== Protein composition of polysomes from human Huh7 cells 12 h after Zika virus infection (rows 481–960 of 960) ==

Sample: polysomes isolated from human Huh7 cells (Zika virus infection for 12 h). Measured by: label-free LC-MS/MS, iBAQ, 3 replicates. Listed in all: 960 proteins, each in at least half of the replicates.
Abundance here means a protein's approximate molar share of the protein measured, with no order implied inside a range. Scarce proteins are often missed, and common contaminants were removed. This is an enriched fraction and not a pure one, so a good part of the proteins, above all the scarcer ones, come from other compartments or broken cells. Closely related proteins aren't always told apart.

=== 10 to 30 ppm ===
Actin-related protein 3 (ACTR3); Protein argonaute-2 (AGO2/AGO3); Adenylate kinase isoenzyme 6 (AK6); Annexin A4 (ANXA4); AP-2 complex subunit alpha-1 (AP2A1/AP2A2); AP-3 complex subunit delta-1 (AP3D1); Acylamino-acid-releasing enzyme (APEH/ETFA); Atlastin-3 (ATL3); Sodium/potassium-transporting ATPase subunit beta-1 (ATP1B1); V-type proton ATPase catalytic subunit A (ATP6V1A); Ataxin-10 (ATXN10); Ataxin-2-like protein (ATXN2L); Pre-mRNA-splicing factor SPF27 (BCAS2); Bcl-2-associated transcription factor 1 (BCLAF1); Cullin-associated NEDD8-dissociated protein 1 (CAND1); Peripheral plasma membrane protein CASK (CASK); PAT complex subunit CCDC47 (CCDC47); T-complex protein 1 subunit gamma (CCT3); T-complex protein 1 subunit theta (CCT8); Cofilin-1 (CFL1); Coiled-coil-helix-coiled-coil-helix domain-containing protein 2 (CHCHD2/EYS); Chloride channel protein 1 (CLCN1); Calmegin (CLGN); Clathrin light chain A (CLTA); Clathrin heavy chain 1 (CLTC).
Cornifelin (CNFN); Coilin (COIL); Coatomer subunit beta (COPB1); Coatomer subunit gamma-1 (COPG1); Cytochrome c oxidase assembly protein COX20, mitochondrial (COX20); Dolichyl-diphosphooligosaccharide--protein glycosyltransferase subunit DAD1 (DAD1); Small ribosomal subunit protein mS29 (DAP3/DAP); Probable ATP-dependent RNA helicase DDX17 (DDX17); Probable ATP-dependent RNA helicase DDX27 (DDX27); Probable ATP-dependent RNA helicase DDX41 (DDX41); ATP-dependent RNA helicase DDX50 (DDX50); Probable ATP-dependent RNA helicase DDX56 (DDX56); Protein DEK (DEK); Derlin-1 (DERL1); Diablo IAP-binding mitochondrial protein (DIABLO/GDF3); DnaJ homolog subfamily C member 13 (DNAJC13); Eukaryotic translation initiation factor 2D (EIF2D); Eukaryotic translation initiation factor 3 subunit H (EIF3H); Eukaryotic translation initiation factor 4 gamma 1 (EIF4G1); ER membrane protein complex subunit 9 (EMC9/MRPL11); Endoplasmic reticulum resident protein 29 (ERP29); Extended synaptotagmin-1 (ESYT1); RNA-binding protein EWS (EWSR1); Exosome complex component RRP41 (EXOSC4); Exosome complex component RRP46 (EXOSC5).
Exosome complex component RRP45 (EXOSC9); Squalene synthase (FDFT1); Pre-mRNA 3'-end-processing factor FIP1 (FIP1L1); Filamin-A (FLNA); Filamin-C (FLNC); Tyrosine-protein kinase Fyn (FYN/LCK/SRC/…); Neutral alpha-glucosidase AB (GANAB); Gem-associated protein 2 (GEMIN2); ADP-ribosylation factor-binding protein GGA1 (GGA1/STOML2); Vitamin K-dependent gamma-carboxylase (GGCX); Zinc finger protein GLIS2 (GLIS2); Guanine nucleotide-binding protein G(i) subunit alpha-3 (GNAI3); Nucleolar GTP-binding protein 2 (GNL2); Heterogeneous nuclear ribonucleoprotein D-like (HNRNPDL); Serine protease HTRA3 (HTRA3); Integrin beta-1 (ITGB1); Lysine-rich nucleolar protein 1 (KNOP1); Importin subunit alpha-3 (KPNA4); La-related protein 4B (LARP4B); DNA ligase 3 (LIG3); Leukotriene A-4 hydrolase (LTA4H); Luc7-like protein 3 (LUC7L3); Microtubule-associated protein 1A (MAP1A); DNA replication licensing factor MCM3 (MCM3); DNA replication licensing factor MCM4 (MCM4).
Small ribosomal subunit protein mS27 (MRPS27/IP6K1); Cytochrome c oxidase subunit 2 (MT-CO2); Matrix-remodeling-associated protein 5 (MXRA5); Myosin-10 (MYH10); Cytochrome c oxidase subunit NDUFA4 (NDUFA4); MKI67 FHA domain-interacting nucleolar phosphoprotein (NIFK); Nucleolar complex protein 3 homolog (NOC3L); Nuclear mitotic apparatus protein 1 (NUMA1); Nuclear pore complex protein Nup205 (NUP205); Nuclear pore complex protein Nup98-Nup96 (NUP98); p21-activated protein kinase-interacting protein 1 (PAK1IP1); Plakophilin-2 (PKP2); 5'-3' exonuclease PLD3 (PLD3); Plectin (PLEC); Ribonucleases P/MRP protein subunit POP1 (POP1); Peptidyl-prolyl cis-trans isomerase B (PPIB); Pre-mRNA-processing factor 40 homolog A (PRPF40A); 26S proteasome regulatory subunit 6B (PSMC4); Ras-related protein Rab-11B (RAB11B); Ras-related protein Rab-7a (RAB7A); Rac GTPase-activating protein 1 (RACGAP1); Cell cycle checkpoint protein RAD17 (RAD17/ATP5PD); RNA-binding protein 42 (RBM42); RNA-binding motif, single-stranded-interacting protein 1 (RBMS1/LMOD1); CAAX prenyl protease 2 (RCE1).
RNA exonuclease 4 (REXO4); Replication factor C subunit 1 (RFC1); Replication factor C subunit 2 (RFC2); RanBP2-like and GRIP domain-containing protein 3 (RGPD3/RGPD4/RGPD8/…); Rho-related GTP-binding protein RhoC (RHOC); Ribosomal protein S6 kinase alpha-3 (RPS6KA3); RRP12-like protein (RRP12); RRP15-like protein (RRP15); Ribosomal RNA-processing protein 7 homolog A (RRP7A); RNA-splicing ligase RtcB homolog (RTCB); Vesicle-trafficking protein SEC22b (SEC22B); Splicing factor 3B subunit 3 (SF3B3); Splicing factor 3B subunit 6 (SF3B6); Superkiller complex protein 8 (SKIC8); Thiamine transporter 1 (SLC19A2); Mitochondrial 2-oxoglutarate/malate carrier protein (SLC25A11); Sodium-coupled neutral amino acid symporter 2 (SLC38A2); Zinc transporter SLC39A7 (SLC39A7); SWI/SNF complex subunit SMARCC1 (SMARCC1); U1 small nuclear ribonucleoprotein 70 kDa (SNRNP70); 28S rRNA (uridine-N(3))-methyltransferase (SPOUT1); Signal recognition particle subunit SRP72 (SRP72); Serine/arginine repetitive matrix protein 2 (SRRM2); Serine/arginine-rich splicing factor 10 (SRSF10); Dolichyl-diphosphooligosaccharide--protein glycosyltransferase subunit STT3B (STT3B).
Surfeit locus protein 6 (SURF6); RISC-loading complex subunit TARBP2 (TARBP2); T-complex protein 1 subunit alpha (TCP1); Transferrin receptor protein 1 (TFRC); THO complex subunit 1 (THOC1); THO complex subunit 2 (THOC2); Transmembrane protein 43 (TMEM43); Mitochondrial import receptor subunit TOM22 homolog (TOMM22); DNA topoisomerase 2-alpha (TOP2A); tRNA (guanine(27)-N(2))-dimethyltransferase (TRMT1L); Pre-rRNA-processing protein TSR1 homolog (TSR1); Tubulin beta-3 chain (TUBB3); Ubiquitin-like modifier-activating enzyme 6 (UBA6); UBX domain-containing protein 1 (UBXN1); UDP-glucose 6-dehydrogenase (UGDH); UDP-glucuronosyltransferase 2B10 (UGT2B10/ATP5F1C); Vesicle-associated membrane protein 3 (VAMP3/VAMP2); Vesicle-associated membrane protein-associated protein A (VAPA); Transitional endoplasmic reticulum ATPase (VCP); Methylosome protein WDR77 (WDR77); Exportin-1 (XPO1); X-ray repair cross-complementing protein 6 (XRCC6); 14-3-3 protein gamma (YWHAG); Zinc finger CCCH domain-containing protein 18 (ZC3H18); DBIRD complex subunit ZNF326 (ZNF326).
Zinc finger Ran-binding domain-containing protein 2 (ZRANB2); Centromere/kinetochore protein zw10 homolog (ZW10).

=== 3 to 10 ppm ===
ATP-binding cassette sub-family B member 6 (ABCB6/BPIFA1); ATP-binding cassette sub-family F member 2 (ABCF2); Actin-related protein 2 (ACTR2); Agrin (AGRN/PLOD2); Adenosylhomocysteinase (AHCY); A-kinase anchor protein 17A (AKAP17A); Aldehyde dehydrogenase family 3 member A2 (ALDH3A2); Annexin A3 (ANXA3); Apolipoprotein E (APOE); Actin-related protein 2/3 complex subunit 4 (ARPC4); Beta-arrestin-1 (ARRB1); Lipid droplet-regulating VLDL assembly factor AUP1 (AUP1); BPTF-associated chromatin complex component 1 (BACC1); Tyrosine-protein kinase BAZ1B (BAZ1B); Basigin (BSG); Caspase activity and apoptosis inhibitor 1 (CAAP1); Calpain-1 catalytic subunit (CAPN1).
Calpain small subunit 1 (CAPNS1); Chromobox protein homolog 8 (CBX8); T-complex protein 1 subunit epsilon (CCT5); T-complex protein 1 subunit eta (CCT7); Cyclin-dependent kinase 12 (CDK12); CCAAT/enhancer-binding protein zeta (CEBPZ); Cilia- and flagella-associated protein 20 (CFAP20); Choline O-acetyltransferase (CHAT/NDUFS1); Creatine kinase B-type (CKB); Chloride intracellular channel protein 1 (CLIC1); Putative lipid scramblase CLPTM1 (CLPTM1); Clusterin (CLU); Collagen alpha-1(XVIII) chain (COL18A1); Collagen alpha-2(V) chain (COL5A2); Cleavage and polyadenylation specificity factor subunit 6 (CPSF6); Protein crumbs homolog 1 (CRB1); Exportin-2 (CSE1L).
Casein kinase II subunit alpha' (CSNK2A2); Cathepsin D (CTSD); Pre-mRNA-splicing factor CWC22 homolog (CWC22); Lanosterol 14-alpha demethylase (CYP51A1); ATP-dependent RNA helicase DDX19A (DDX19A); ATP-dependent RNA helicase DDX39A (DDX39A); Probable ATP-dependent RNA helicase DDX46 (DDX46); Probable ATP-dependent RNA helicase DDX47 (DDX47); 2,4-dienoyl-CoA reductase [(3E)-enoyl-CoA-producing], mitochondrial (DECR1/CYP2A13); DnaJ homolog subfamily A member 1 (DNAJA1); Dolichol-phosphate mannosyltransferase subunit 1 (DPM1); Dipeptidyl peptidase 3 (DPP3); Dihydropyrimidinase-related protein 3 (DPYSL3); Cytoplasmic dynein 1 heavy chain 1 (DYNC1H1); EH domain-containing protein 1 (EHD1); EH domain-containing protein 4 (EHD4); Translation initiation factor eIF2B subunit delta (EIF2B4).
Eukaryotic translation initiation factor 2 subunit 1 (EIF2S1); Eukaryotic translation initiation factor 5B (EIF5B); Band 4.1-like protein 5 (EPB41L5); Endoplasmic reticulum-Golgi intermediate compartment protein 1 (ERGIC1); FAS-associated factor 2 (FAF2); Constitutive coactivator of PPAR-gamma-like protein 1 (FAM120A); Fatty acid synthase (FASN); Flap endonuclease 1 (FEN1); Peptidyl-prolyl cis-trans isomerase FKBP4 (FKBP4); Fragile X messenger ribonucleoprotein 1 (FMR1); RNA-binding protein FXR1 (FXR1); GAS2-like protein 3 (GAS2L3); Stalled ribosome sensor GCN1 (GCN1); Gem-associated protein 4 (GEMIN4); ATPase GET3 (GET3); Guanine nucleotide-binding protein G(t) subunit alpha-1 (GNAT1); Guanine nucleotide-binding protein G(I)/G(S)/G(T) subunit beta-1 (GNB1).
Glypican-3 (GPC3); Glutathione S-transferase P (GSTP1); Transcription factor IIIA (GTF3A); Trifunctional enzyme subunit beta, mitochondrial (HADHB/MFAP4); HCLS1-associated protein X-1 (HAX1); Histone deacetylase 2 (HDAC2); Estradiol 17-beta-dehydrogenase 11 (HSD17B11); Very-long-chain 3-oxoacyl-CoA reductase (HSD17B12); Endoplasmin (HSP90B1); MICOS complex subunit MIC60 (IMMT); Ras GTPase-activating-like protein IQGAP1 (IQGAP1); Interferon-stimulated 20 kDa exonuclease-like 2 (ISG20L2); Integrin alpha-V (ITGAV); Kinesin-like protein KIF23 (KIF23); Importin subunit beta-1 (KPNB1); KRR1 small subunit processome component homolog (KRR1); Laminin subunit gamma-1 (LAMC1).
Lysosome-associated membrane glycoprotein 1 (LAMP1); Ragulator complex protein LAMTOR2 (LAMTOR2); Ragulator complex protein LAMTOR5 (LAMTOR5); La-related protein 7 (LARP7); L-lactate dehydrogenase A chain (LDHA); Lamin-B1 (LMNB1); Putative RNA-binding protein Luc7-like 1 (LUC7L); Dolichyl-diphosphooligosaccharide--protein glycosyltransferase subunit MAGT1 (MAGT1); Protein MAK16 homolog (MAK16); Mitogen-activated protein kinase kinase kinase 20 (MAP3K20); Microtubule-associated protein 4 (MAP4); MAP6 domain-containing protein 1 (MAP6D1); MAP7 domain-containing protein 1 (MAP7D1); DNA replication licensing factor MCM6 (MCM6); Mediator of RNA polymerase II transcription subunit 19 (MED19); Proliferation marker protein Ki-67 (MKI67); Malectin (MLEC).
ATPase MORC2 (MORC2); Metallothionein-1G (MT1G); Melatonin receptor type 1A (MTNR1A); Exosome RNA helicase MTR4 (MTREX); Multivesicular body subunit 12A (MVB12A); Unconventional myosin-VI (MYO6); Nascent polypeptide-associated complex subunit alpha, muscle-specific form (NACA); Nuclear cap-binding protein subunit 1 (NCBP1); BOS complex subunit NCLN (NCLN); NADH dehydrogenase [ubiquinone] flavoprotein 1, mitochondrial (NDUFV1/TSC2); Protein NipSnap homolog 1 (NIPSNAP1); Nucleolar complex protein 2 homolog (NOC2L); Ribosome biogenesis protein NOP53 (NOP53); Nucleoporin NUP188 (NUP188); Nuclear pore complex protein Nup93 (NUP93); Obg-like ATPase 1 (OLA1); Protein disulfide-isomerase (P4HB).
Polyadenylate-binding protein 5 (PABPC5); Pre-B-cell leukemia transcription factor-interacting protein 1 (PBXIP1); Pericentriolar material 1 protein (PCM1); Programmed cell death 6-interacting protein (PDCD6IP); PDZ domain-containing protein 7 (PDZD7); Profilin-1 (PFN1); GPI-anchor transamidase (PIGK); GPI-anchor transamidase component PIGU (PIGU); Fibrocystin (PKHD1); DNA-directed RNA polymerase I subunit RPA1 (POLR1A); Serum paraoxonase/arylesterase 2 (PON2); Peptidyl-prolyl cis-trans isomerase A (PPIA); Peptidyl-prolyl cis-trans isomerase G (PPIG); Peroxiredoxin-6 (PRDX6); cAMP-dependent protein kinase catalytic subunit beta (PRKACB); Protein kinase C eta type (PRKCH); Protein PRRC2A (PRRC2A).
Protein PRRC2C (PRRC2C); 26S proteasome non-ATPase regulatory subunit 3 (PSMD3); Pumilio homolog 3 (PUM3); Periodic tryptophan protein 2 homolog (PWP2); Pyrroline-5-carboxylate reductase 2 (PYCR2); Ras-related protein Rab-2A (RAB2A); E3 SUMO-protein ligase RanBP2 (RANBP2); E3 ubiquitin-protein ligase RBBP6 (RBBP6); Histone-binding protein RBBP7 (RBBP7); RNA-binding protein 15 (RBM15); Replication factor C subunit 3 (RFC3); Replication factor C subunit 5 (RFC5); Ribosomal protein uL30-like (RPL7L1); RuvB-like 2 (RUVBL2); U4/U6.U5 tri-snRNP-associated protein 1 (SART1); Protein SEC13 homolog (SEC13); Protein transport protein Sec61 subunit beta (SEC61B).
Splicing factor 3B subunit 1 (SF3B1); Splicing factor 3B subunit 2 (SF3B2); Splicing factor 3B subunit 4 (SF3B4); Sideroflexin-1 (SFXN1); Proton-coupled zinc antiporter SLC30A2 (SLC30A2); Amino acid transporter heavy chain SLC3A2 (SLC3A2); Sodium- and chloride-dependent transporter XTRP3 (SLC6A20); SAFB-like transcription modulator (SLTM); U2 small nuclear ribonucleoprotein A' (SNRPA1); SNRPN upstream reading frame protein (SNURF); Spermatogenesis-associated serine-rich protein 2 (SPATS2); Splicing regulatory glutamine/lysine-rich protein 1 (SREK1); Signal recognition particle receptor subunit beta (SRPRB); Translocon-associated protein subunit alpha (SSR1); Dolichyl-diphosphooligosaccharide--protein glycosyltransferase subunit STT3A (STT3A); Formylglycine-generating enzyme (SUMF1); TAR DNA-binding protein 43 (TARDBP).
Transducin beta-like protein 3 (TBL3); TRPM8 channel-associated factor 1 (TCAF1); V-type proton ATPase 116 kDa subunit a 3 (TCIRG1); Terminal nucleotidyltransferase 4B (TENT4B); Transcription factor EB (TFEB); THO complex subunit 3 (THOC3); THO complex subunit 5 (THOC5); Transmembrane 9 superfamily member 3 (TM9SF3); Transmembrane 9 superfamily member 4 (TM9SF4); Transmembrane emp24 domain-containing protein 4 (TMED4); Transmembrane emp24 domain-containing protein 9 (TMED9); Torsin-4A (TOR4A); Nucleoprotein TPR (TPR); Transcription intermediary factor 1-beta (TRIM28); E3 ubiquitin-protein ligase TRIM56 (TRIM56); tRNA methyltransferase 10 homolog C (TRMT10C); Tubulin beta-4A chain (TUBB4A).
Splicing factor U2AF 35 kDa subunit (U2AF1/SPTBN1); Ubiquitin-conjugating enzyme E2 variant 1 (UBE2V1); UDP-glucose:glycoprotein glucosyltransferase 1 (UGGT1); Uromodulin (UMOD); Serine/threonine-protein kinase VRK2 (VRK2); WD repeat-containing protein 36 (WDR36); Wolframin (WFS1); X-ray repair cross-complementing protein 5 (XRCC5); YTH domain-containing family protein 2 (YTHDF2); YTH domain-containing family protein 3 (YTHDF3/YTHDF1); Zinc finger CCCH domain-containing protein 7A (ZC3H7A); rRNA N(6)-adenosine-methyltransferase ZCCHC4 (ZCCHC4); Zinc finger protein 638 (ZNF638); Zinc finger protein 648 (ZNF648).

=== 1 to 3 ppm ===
ATP-binding cassette sub-family E member 1 (ABCE1); Alcohol dehydrogenase class-3 (ADH5); Proteasomal ubiquitin receptor ADRM1 (ADRM1); Mitochondrial inner membrane m-AAA protease component AFG3L2 (AFG3L2); Aryl hydrocarbon receptor (AHR); Fructose-bisphosphate aldolase C (ALDOC); Actin-related protein 2/3 complex subunit 3 (ARPC3); Plasma membrane calcium-transporting ATPase 1 (ATP2B1); Bone morphogenetic protein 8B (BMP8B/SHMT2); Ribosome biogenesis protein BOP1 (BOP1); Crooked neck-like protein 1 (CRNKL1); Quinone oxidoreductase (CRYZ); Casein kinase I isoform delta (CSNK1D/IDH2); CTP synthase 1 (CTPS1); NADH-cytochrome b5 reductase 3 (CYB5R3/GSR); Probable ATP-dependent RNA helicase DDX49 (DDX49); Probable ATP-dependent RNA helicase DHX37 (DHX37); DnaJ homolog subfamily C member 10 (DNAJC10); DnaJ homolog subfamily C member 11 (DNAJC11); Deoxyribonuclease-2-alpha (DNASE2).
Dipeptidyl peptidase 4 (DPP4); Developmentally-regulated GTP-binding protein 1 (DRG1); Dual specificity protein phosphatase 9 (DUSP9); Cytoplasmic dynein 1 light intermediate chain 1 (DYNC1LI1); Early endosome antigen 1 (EEA1); Epidermal growth factor receptor (EGFR); Ezrin (EZR); Beta-galactosidase (GLB1); Guanine nucleotide-binding protein subunit beta-like protein 1 (GNB1L); Golgin subfamily B member 1 (GOLGB1); G-rich sequence factor 1 (GRSF1); Glutathione S-transferase Mu 3 (GSTM3); General transcription factor II-I (GTF2I); Cytokine receptor common subunit gamma (IL2RG); Phosphatidylcholine-sterol acyltransferase (LCAT/OAT); Lipase maturation factor 2 (LMF2); Prelamin-A/C (LMNA); Midasin (MDN1); NADP-dependent malic enzyme (ME1); DNA mismatch repair protein Msh6 (MSH6).
Nidogen-1 (NID1); Nucleolar protein 10 (NOL10); Histone-lysine N-methyltransferase NSD2 (NSD2); RNA cytosine C(5)-methyltransferase NSUN2 (NSUN2); Nucleoporin NUP42 (NUP42); Nuclear RNA export factor 1 (NXF1); Prolyl 4-hydroxylase subunit alpha-2 (P4HA2); Protein disulfide-isomerase A6 (PDIA6); GPI-anchor transamidase component PIGT (PIGT); NADPH--cytochrome P450 reductase (POR); Serine/threonine-protein phosphatase 2A 55 kDa regulatory subunit B alpha isoform (PPP2R2A); Serine/threonine-protein kinase PRP4 homolog (PRP4K); Prosaposin (PSAP); 26S proteasome regulatory subunit 4 (PSMC1); 26S proteasome regulatory subunit 6A (PSMC3); 26S proteasome regulatory subunit 10B (PSMC6); 26S proteasome non-ATPase regulatory subunit 13 (PSMD13); Polypyrimidine tract-binding protein 3 (PTBP3); Receptor-type tyrosine-protein phosphatase F (PTPRF); Ras-related protein Rab-5C (RAB5C).
Ran GTPase-activating protein 1 (RANGAP1); RNA-binding protein 25 (RBM25); Telomere-associated protein RIF1 (RIF1); SWI/SNF-related matrix-associated actin-dependent regulator of chromatin subfamily A member 4 (SMARCA4); SWI/SNF-related matrix-associated actin-dependent regulator of chromatin subfamily A member 5 (SMARCA5); Sphingomyelin phosphodiesterase 4 (SMPD4); SNW domain-containing protein 1 (SNW1); Protein SON (SON); Squalene monooxygenase (SQLE); Signal recognition particle receptor subunit alpha (SRPRA); Serine-threonine kinase receptor-associated protein (STRAP); SURP and G-patch domain-containing protein 2 (SUGP2); Nesprin-1 (SYNE1); Transcription initiation factor TFIID subunit 1 (TAF1); Transcription initiation factor TFIID subunit 4 (TAF4); Transcription initiation factor TFIID subunit 5 (TAF5); Transcription elongation regulator 1 (TCERG1); Tropomyosin alpha-3 chain (TPM3); Tripeptidyl-peptidase 2 (TPP2); E3 ubiquitin-protein ligase TRIP12 (TRIP12).
Twinkle mtDNA helicase (TWNK/IL4I1); U2 snRNP-associated SURP motif-containing protein (U2SURP); Ubiquitin-associated protein 2-like (UBAP2L); E3 ubiquitin-protein ligase UBR2 (UBR2); E3 ubiquitin-protein ligase UBR5 (UBR5); Ubiquitin carboxyl-terminal hydrolase 15 (USP15); Small subunit processome component 20 homolog (UTP20); V-type immunoglobulin domain-containing suppressor of T-cell activation (VSIR); Zinc finger CCCH domain-containing protein 4 (ZC3H4).

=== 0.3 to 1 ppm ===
Very long-chain specific acyl-CoA dehydrogenase, mitochondrial (ACADVL/COMP); Protein ELYS (AHCTF1); Neuroblast differentiation-associated protein AHNAK (AHNAK); Mitotic checkpoint serine/threonine-protein kinase BUB1 beta (BUB1B); Carbonic anhydrase 9 (CA9); Cytoskeleton-associated protein 5 (CKAP5); Cytosolic non-specific dipeptidase (CNDP2); Carboxypeptidase D (CPD); Cleavage and polyadenylation specificity factor subunit 1 (CPSF1); Putative ATP-dependent RNA helicase DHX57 (DHX57); Dystrophin (DMD); ER membrane protein complex subunit 1 (EMC1); ETS translocation variant 4 (ETV4/GPD2); GRB10-interacting GYF protein 2 (GIGYF2); General transcription factor 3C polypeptide 1 (GTF3C1); General transcription factor 3C polypeptide 3 (GTF3C3); Hemoglobin subunit theta-1 (HBQ1/ACAA1); Host cell factor 1 (HCFC1); Importin-4 (IPO4); Ras GTPase-activating-like protein IQGAP3 (IQGAP3); Leukemia inhibitory factor receptor (LIFR); Mediator of DNA damage checkpoint protein 1 (MDC1); Nuclear pore complex protein Nup214 (NUP214); Prenylcysteine oxidase 1 (PCYOX1); Programmed cell death protein 1 (PDCD1/PDK1); Radixin (RDX); Mitochondrial carnitine/acylcarnitine carrier protein (SLC25A20); Structural maintenance of chromosomes protein 1A (SMC1A); Spectrin alpha chain, non-erythrocytic 1 (SPTAN1).
Tight junction protein 2 (TJP2); Transient receptor potential cation channel subfamily M member 8 (TRPM8); WD repeat-containing protein 1 (WDR1); DNA repair protein XRCC1 (XRCC1); Zinc finger protein 341 (ZNF341).

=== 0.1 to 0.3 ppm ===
HEAT repeat-containing protein 1 (HEATR1); Titin (TTN); E3 ubiquitin-protein ligase UBR4 (UBR4).

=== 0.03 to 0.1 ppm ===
Dystonin (DST).